**Proteome of post-mortem human meninges from donors without COVID-19 (1 to 194 of 3110)**

Meninges, the connective-tissue membranes that wrap the brain, were collected at autopsy from donors with no history of COVID-19 as controls for a study of the skull–meninges–brain axis. Formalin-fixed tissue was minced, passed through a strainer and lysed, and proteins were measured by label-free data-independent mass spectrometry.

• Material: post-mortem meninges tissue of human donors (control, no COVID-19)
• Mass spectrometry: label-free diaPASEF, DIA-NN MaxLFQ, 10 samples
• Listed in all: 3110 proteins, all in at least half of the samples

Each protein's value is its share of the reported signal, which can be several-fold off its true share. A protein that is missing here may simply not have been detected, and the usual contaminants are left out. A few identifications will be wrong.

| rank | gene | description | abundance (%) | seen in |
| --- | --- | --- | --- | --- |
| 1 | COL1A2 | Collagen alpha-2(I) chain | 7.5 | 10/10 |
| 2 | COL1A1 | Collagen alpha-1(I) chain | 3.5 | 10/10 |
| 3 | H3-7 | Histone H3-7 | 2.7 | 10/10 |
| 4 | H2AC21 | Histone H2A type 2-B | 2.5 | 10/10 |
| 5 | H2BC1 | Histone H2B type 1-A | 2.2 | 10/10 |
| 6 | ALB | Albumin | 2 | 10/10 |
| 7 | HBB | Hemoglobin subunit beta | 1.9 | 10/10 |
| 8 | VIM | Vimentin | 1.6 | 10/10 |
| 9 | APCS | Serum amyloid P-component | 1.6 | 10/10 |
| 10 | H4C1 | Histone H4 | 1.6 | 10/10 |
| 11 | VTN | Vitronectin | 1.5 | 10/10 |
| 12 | OGN | Mimecan | 1.5 | 10/10 |
| 13 | LUM | Lumican | 1.2 | 10/10 |
| 14 | IGKC | Immunoglobulin kappa constant | 1.2 | 10/10 |
| 15 | PRELP | Prolargin | 1.1 | 10/10 |
| 16 | COL6A3 | Collagen alpha-3(VI) chain | 1 | 10/10 |
| 17 | BGN | Biglycan | 0.93 | 10/10 |
| 18 | HBA1 | Hemoglobin subunit alpha | 0.87 | 10/10 |
| 19 | HP | Haptoglobin | 0.8 | 10/10 |
| 20 | ACTB/ACTG1 | Actin, cytoplasmic 1 | 0.76 | 10/10 |
| 21 | FGB | Fibrinogen beta chain | 0.76 | 10/10 |
| 22 | THBS1 | Thrombospondin-1 | 0.68 | 10/10 |
| 23 | IGHA1/IGHA2 | Immunoglobulin heavy constant alpha 1 | 0.64 | 10/10 |
| 24 | DEFA1/DEFA3 | Neutrophil defensin 1 | 0.63 | 10/10 |
| 25 | ANXA2 | Annexin A2 | 0.63 | 10/10 |
| 26 | IGKV3-20 | Immunoglobulin kappa variable 3-20 | 0.62 | 10/10 |
| 27 | COL6A2 | Collagen alpha-2(VI) chain | 0.62 | 10/10 |
| 28 | HBD | Hemoglobin subunit delta | 0.58 | 10/10 |
| 29 | AMBP | Protein AMBP | 0.56 | 10/10 |
| 30 | SERPINA3 | Alpha-1-antichymotrypsin | 0.52 | 10/10 |
| 31 | CA1 | Carbonic anhydrase 1 | 0.49 | 10/10 |
| 32 | IGHG1 | Immunoglobulin heavy constant gamma 1 | 0.49 | 10/10 |
| 33 | COL11A1 | Collagen alpha-1(XI) chain | 0.48 | 10/10 |
| 34 | SLC4A1 | Band 3 anion transport protein | 0.45 | 10/10 |
| 35 | APOE | Apolipoprotein E | 0.44 | 10/10 |
| 36 | SERPINA1 | Alpha-1-antitrypsin | 0.42 | 10/10 |
| 37 | PKM | Pyruvate kinase PKM | 0.42 | 10/10 |
| 38 | PRDX2 | Peroxiredoxin-2 | 0.41 | 10/10 |
| 39 | COL3A1 | Collagen alpha-1(III) chain | 0.41 | 10/10 |
| 40 | LMNA | Prelamin-A/C | 0.39 | 10/10 |
| 41 | FGG | Fibrinogen gamma chain | 0.39 | 10/10 |
| 42 | STOM | Stomatin | 0.38 | 10/10 |
| 43 | COL6A1 | Collagen alpha-1(VI) chain | 0.38 | 10/10 |
| 44 | ANXA5 | Annexin A5 | 0.37 | 10/10 |
| 45 | FBN1 | Fibrillin-1 | 0.37 | 10/10 |
| 46 | COL5A2 | Collagen alpha-2(V) chain | 0.37 | 10/10 |
| 47 | PRDX6 | Peroxiredoxin-6 | 0.35 | 10/10 |
| 48 | OLFML3 | Olfactomedin-like protein 3 | 0.35 | 10/10 |
| 49 | ACTG2/ACTA1 | Actin, gamma-enteric smooth muscle | 0.31 | 10/10 |
| 50 | RPS27A | Ubiquitin-ribosomal protein eS31 fusion protein | 0.3 | 10/10 |
| 51 | IGKV3D-11/IGKV3-11 | Immunoglobulin kappa variable 3D-11 | 0.29 | 10/10 |
| 52 | LDHB | L-lactate dehydrogenase B chain | 0.29 | 10/10 |
| 53 | COL16A1 | Collagen alpha-1(XVI) chain | 0.29 | 10/10 |
| 54 | FGA | Fibrinogen alpha chain | 0.29 | 10/10 |
| 55 | COL12A1 | Collagen alpha-1(XII) chain | 0.29 | 10/10 |
| 56 | COL5A1 | Collagen alpha-1(V) chain | 0.28 | 10/10 |
| 57 | C9 | Complement component C9 | 0.27 | 10/10 |
| 58 | TGFBI | Transforming growth factor-beta-induced protein ig-h3 | 0.27 | 10/10 |
| 59 | CLU | Clusterin | 0.27 | 10/10 |
| 60 | LDHA | L-lactate dehydrogenase A chain | 0.23 | 10/10 |
| 61 | FMOD | Fibromodulin | 0.23 | 10/10 |
| 62 | C3 | Complement C3 | 0.22 | 10/10 |
| 63 | C1QB | Complement C1q subcomponent subunit B | 0.22 | 10/10 |
| 64 | S100A6 | Protein S100-A6 | 0.22 | 10/10 |
| 65 | TUBA1A | Tubulin alpha-1A chain | 0.21 | 10/10 |
| 66 | ALMS1 | Centrosome-associated protein ALMS1 | 0.21 | 10/10 |
| 67 | DPT | Dermatopontin | 0.21 | 9/10 |
| 68 | COL4A2 | Collagen alpha-2(IV) chain | 0.2 | 10/10 |
| 69 | TF | Serotransferrin | 0.2 | 10/10 |
| 70 | PRDX1 | Peroxiredoxin-1 | 0.2 | 10/10 |
| 71 | H3C1/H3-3A/H3-4/… | Histone H3.1 | 0.19 | 10/10 |
| 72 | FN1 | Fibronectin | 0.19 | 10/10 |
| 73 | COL21A1 | Collagen alpha-1(XXI) chain | 0.18 | 10/10 |
| 74 | PTGDS | Prostaglandin-H2 D-isomerase | 0.18 | 10/10 |
| 75 | TPM1 | Tropomyosin alpha-1 chain | 0.18 | 10/10 |
| 76 | IGHM | Immunoglobulin heavy constant mu | 0.17 | 10/10 |
| 77 | OLFML1 | Olfactomedin-like protein 1 | 0.17 | 10/10 |
| 78 | GAPDH | Glyceraldehyde-3-phosphate dehydrogenase | 0.17 | 10/10 |
| 79 | ASPN | Asporin | 0.17 | 10/10 |
| 80 | MYH9 | Myosin-9 | 0.16 | 10/10 |
| 81 | SRPX | Sushi repeat-containing protein SRPX | 0.16 | 10/10 |
| 82 | HYI | Putative hydroxypyruvate isomerase | 0.16 | 10/10 |
| 83 | IGHV3-74 | Immunoglobulin heavy variable 3-74 | 0.16 | 10/10 |
| 84 | A2M | Alpha-2-macroglobulin | 0.15 | 10/10 |
| 85 | IGHG2 | Immunoglobulin heavy constant gamma 2 | 0.15 | 10/10 |
| 86 | LYZ | Lysozyme C | 0.15 | 10/10 |
| 87 | TIMP3 | Metalloproteinase inhibitor 3 | 0.15 | 10/10 |
| 88 | GSN | Gelsolin | 0.15 | 10/10 |
| 89 | COL8A2 | Collagen alpha-2(VIII) chain | 0.15 | 9/10 |
| 90 | COL8A1 | Collagen alpha-1(VIII) chain | 0.14 | 9/10 |
| 91 | EPHX1 | Epoxide hydrolase 1 | 0.14 | 10/10 |
| 92 | SOD3 | Extracellular superoxide dismutase [Cu-Zn] | 0.14 | 10/10 |
| 93 | IGKV3D-20/IGKV3-20 | Immunoglobulin kappa variable 3D-20 | 0.14 | 10/10 |
| 94 | KIF20B | Kinesin-like protein KIF20B | 0.13 | 10/10 |
| 95 | FLNA | Filamin-A | 0.13 | 10/10 |
| 96 | APOA1 | Apolipoprotein A-I | 0.13 | 10/10 |
| 97 | DPYSL2 | Dihydropyrimidinase-related protein 2 | 0.13 | 10/10 |
| 98 | HSPB1 | Heat shock protein beta-1 | 0.13 | 10/10 |
| 99 | COL18A1 | Collagen alpha-1(XVIII) chain | 0.13 | 10/10 |
| 100 | H1-0 | Histone H1.0 | 0.12 | 10/10 |
| 101 | FTL | Ferritin light chain | 0.12 | 10/10 |
| 102 | ATP5F1B | ATP synthase F(1) complex subunit beta, mitochondrial | 0.12 | 10/10 |
| 103 | MFGE8 | Lactadherin | 0.12 | 10/10 |
| 104 | SELENBP1 | Methanethiol oxidase | 0.12 | 10/10 |
| 105 | CAT | Catalase | 0.12 | 10/10 |
| 106 | PPIA | Peptidyl-prolyl cis-trans isomerase A | 0.12 | 10/10 |
| 107 | EEF1A2 | Elongation factor 1-alpha 2 | 0.12 | 10/10 |
| 108 | IGHV6-1 | Immunoglobulin heavy variable 6-1 | 0.12 | 10/10 |
| 109 | EMILIN1 | EMILIN-1 | 0.11 | 10/10 |
| 110 | SERPINC1 | Antithrombin-III | 0.11 | 10/10 |
| 111 | FTH1 | Ferritin heavy chain | 0.11 | 10/10 |
| 112 | MAMDC2 | MAM domain-containing protein 2 | 0.11 | 9/10 |
| 113 | F13A1 | Coagulation factor XIII A chain | 0.11 | 10/10 |
| 114 | ATP5F1A | ATP synthase F(1) complex subunit alpha, mitochondrial | 0.11 | 10/10 |
| 115 | LAMC1 | Laminin subunit gamma-1 | 0.11 | 10/10 |
| 116 | SLC25A5/SLC25A4/SLC25A6 | ADP/ATP translocase 2 | 0.11 | 10/10 |
| 117 | HSP90AB1 | Heat shock protein HSP 90-beta | 0.11 | 10/10 |
| 118 | HLA-DRA | HLA class II histocompatibility antigen, DR alpha chain | 0.11 | 10/10 |
| 119 | PLG | Plasminogen | 0.1 | 10/10 |
| 120 | HSPA8 | Heat shock cognate 71 kDa protein | 0.1 | 10/10 |
| 121 | TKT | Transketolase | 0.1 | 10/10 |
| 122 | ACAN | Aggrecan core protein | 0.1 | 10/10 |
| 123 | MYL6 | Myosin light polypeptide 6 | 0.1 | 10/10 |
| 124 | DCN | Decorin | 0.1 | 10/10 |
| 125 | LAMA5 | Laminin subunit alpha-5 | 0.1 | 10/10 |
| 126 | TPM4 | Tropomyosin alpha-4 chain | 0.1 | 10/10 |
| 127 | APOD | Apolipoprotein D | 0.099 | 10/10 |
| 128 | CDC5L | Cell division cycle 5-like protein | 0.099 | 9/10 |
| 129 | S100A4 | Protein S100-A4 | 0.098 | 10/10 |
| 130 | RAC2/RAC1 | Ras-related C3 botulinum toxin substrate 2 | 0.098 | 10/10 |
| 131 | LGALS1 | Galectin-1 | 0.097 | 10/10 |
| 132 | MSN | Moesin | 0.096 | 10/10 |
| 133 | CCT3 | T-complex protein 1 subunit gamma | 0.095 | 10/10 |
| 134 | MFAP2 | Microfibrillar-associated protein 2 | 0.095 | 10/10 |
| 135 | H1-2 | Histone H1.2 | 0.095 | 10/10 |
| 136 | C4A/C4B | Complement C4-A | 0.094 | 10/10 |
| 137 | COL4A1 | Collagen alpha-1(IV) chain | 0.094 | 10/10 |
| 138 | FABP7 | Fatty acid-binding protein, brain | 0.094 | 7/10 |
| 139 | ANXA1 | Annexin A1 | 0.093 | 10/10 |
| 140 | ANXA6 | Annexin A6 | 0.093 | 10/10 |
| 141 | CA2 | Carbonic anhydrase 2 | 0.092 | 10/10 |
| 142 | AFG2B | ATPase family gene 2 protein homolog B | 0.092 | 10/10 |
| 143 | TPM3 | Tropomyosin alpha-3 chain | 0.092 | 10/10 |
| 144 | MYOM1 | Myomesin-1 | 0.092 | 8/10 |
| 145 | PLEC | Plectin | 0.091 | 10/10 |
| 146 | PGK1 | Phosphoglycerate kinase 1 | 0.091 | 10/10 |
| 147 | SERPING1 | Plasma protease C1 inhibitor | 0.091 | 10/10 |
| 148 | NCEH1 | Neutral cholesterol ester hydrolase 1 | 0.091 | 10/10 |
| 149 | PEBP1 | Phosphatidylethanolamine-binding protein 1 | 0.09 | 10/10 |
| 150 | ENO1 | Alpha-enolase | 0.09 | 10/10 |
| 151 | VCAN | Versican core protein | 0.089 | 10/10 |
| 152 | RHOC/RHOA | Rho-related GTP-binding protein RhoC | 0.089 | 10/10 |
| 153 | HSP90B1 | Endoplasmin | 0.088 | 10/10 |
| 154 | HPX | Hemopexin | 0.088 | 10/10 |
| 155 | HSPG2 | Basement membrane-specific heparan sulfate proteoglycan core protein | 0.088 | 10/10 |
| 156 | MYL9 | Myosin regulatory light polypeptide 9 | 0.087 | 10/10 |
| 157 | SPTBN1 | Spectrin beta chain, non-erythrocytic 1 | 0.085 | 10/10 |
| 158 | FLNC | Filamin-C | 0.084 | 10/10 |
| 159 | IGHV3-49 | Immunoglobulin heavy variable 3-49 | 0.082 | 10/10 |
| 160 | COL14A1 | Collagen alpha-1(XIV) chain | 0.081 | 10/10 |
| 161 | ACTBL2 | Beta-actin-like protein 2 | 0.08 | 10/10 |
| 162 | TNNC2 | Troponin C, skeletal muscle | 0.08 | 10/10 |
| 163 | FBLN1 | Fibulin-1 | 0.079 | 10/10 |
| 164 | GNG12 | Guanine nucleotide-binding protein G(I)/G(S)/G(O) subunit gamma-12 | 0.077 | 10/10 |
| 165 | IGLL5 | Immunoglobulin lambda-like polypeptide 5 | 0.077 | 10/10 |
| 166 | TPI1 | Triosephosphate isomerase | 0.076 | 10/10 |
| 167 | DDT | D-dopachrome decarboxylase | 0.076 | 10/10 |
| 168 | VCL | Vinculin | 0.075 | 10/10 |
| 169 | CRP | C-reactive protein | 0.075 | 10/10 |
| 170 | EHD2 | EH domain-containing protein 2 | 0.074 | 10/10 |
| 171 | HRG | Histidine-rich glycoprotein | 0.074 | 10/10 |
| 172 | SRI | Sorcin | 0.073 | 10/10 |
| 173 | LGALS3 | Galectin-3 | 0.073 | 10/10 |
| 174 | CYB5R3 | NADH-cytochrome b5 reductase 3 | 0.072 | 10/10 |
| 175 | IGKV3D-15 | Immunoglobulin kappa variable 3D-15 | 0.072 | 10/10 |
| 176 | HSPE1 | 10 kDa heat shock protein, mitochondrial | 0.072 | 10/10 |
| 177 | TINAGL1 | Tubulointerstitial nephritis antigen-like | 0.072 | 10/10 |
| 178 | PGRMC1 | Membrane-associated progesterone receptor component 1 | 0.072 | 10/10 |
| 179 | KNG1 | Kininogen-1 | 0.072 | 10/10 |
| 180 | PRTN3 | Myeloblastin | 0.072 | 10/10 |
| 181 | H2AC4/H2AC20/H2AC18/… | Histone H2A type 1-B/E | 0.071 | 10/10 |
| 182 | LMNB2 | Lamin-B2 | 0.071 | 10/10 |
| 183 | ACTN4 | Alpha-actinin-4 | 0.07 | 10/10 |
| 184 | ASS1 | Argininosuccinate synthase | 0.069 | 10/10 |
| 185 | EEF1G | Elongation factor 1-gamma | 0.068 | 10/10 |
| 186 | CP | Ceruloplasmin | 0.068 | 10/10 |
| 187 | HBG1/HBG2 | Hemoglobin subunit gamma-1 | 0.067 | 9/10 |
| 188 | SPTAN1 | Spectrin alpha chain, non-erythrocytic 1 | 0.067 | 10/10 |
| 189 | LAMB2 | Laminin subunit beta-2 | 0.067 | 10/10 |
| 190 | HTRA1 | Serine protease HTRA1 | 0.067 | 10/10 |
| 191 | PSAP | Prosaposin | 0.066 | 10/10 |
| 192 | PPIB | Peptidyl-prolyl cis-trans isomerase B | 0.066 | 10/10 |
| 193 | NID1 | Nidogen-1 | 0.065 | 10/10 |
| 194 | YWHAE | 14-3-3 protein epsilon | 0.065 | 10/10 |

Fibrillar collagen I dominates, along with the small leucine-rich proteoglycans lumican, mimecan, prolargin and biglycan and collagen VI, as expected for fibrous connective tissue. Many plasma and red-cell proteins (albumin, hemoglobins, fibrinogen, immunoglobulins, band 3, carbonic anhydrase 1) are also prominent, so trapped blood contributes strongly to this material.